**Crumbs cell polarity complex component 2 (Crb2) in Rattus norvegicus**

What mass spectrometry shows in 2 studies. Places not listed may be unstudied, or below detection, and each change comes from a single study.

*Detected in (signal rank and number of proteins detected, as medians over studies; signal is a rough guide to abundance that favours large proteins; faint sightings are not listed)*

- ependymal cells | #500 of 1100 (1 study)
- glomerulus | #2200 of 6200 (1 study)

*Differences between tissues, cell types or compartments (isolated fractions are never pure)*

- Rattus norvegicus; tubules vs glomeruli, after ex vivo perifusion: 43-fold lower (n=3)